Intracellular metabolite changes in human BT-474 cells after 24 h of 1 µM Fasnall

BT-474 human breast cancer cells were exposed to 1 µM Fasnall or to DMSO vehicle for 24 h. Fasnall was first described as a fatty acid synthase inhibitor, but this study identifies it as a mitochondrial Complex I inhibitor. Blocking Complex I causes NADH to build up and the TCA cycle to slow. Metabolites were extracted in cold methanol and measured in negative ion mode.

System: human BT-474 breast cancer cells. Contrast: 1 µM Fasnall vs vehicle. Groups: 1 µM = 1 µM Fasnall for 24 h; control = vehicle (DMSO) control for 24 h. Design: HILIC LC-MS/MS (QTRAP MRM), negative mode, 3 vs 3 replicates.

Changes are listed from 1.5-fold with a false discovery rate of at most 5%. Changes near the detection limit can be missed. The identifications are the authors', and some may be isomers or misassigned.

Of 52 compounds tested, 2 were higher and 3 lower in “1 µM” than in “control”.

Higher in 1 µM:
name	factor	replicates_agreeing
Lactic acid	2.4×	3/3
Propionic acid	1.6×	3/3

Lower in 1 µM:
molecule	factor	replicates_agreeing
Oxaloacetic acid	2×	3/3
Succinic acid	1.8×	3/3
Asparagine	1.7×	3/3

Even at this low dose, lactate rises while oxaloacetate and succinate fall. That combination fits impaired mitochondrial NADH oxidation and a shift toward glycolysis.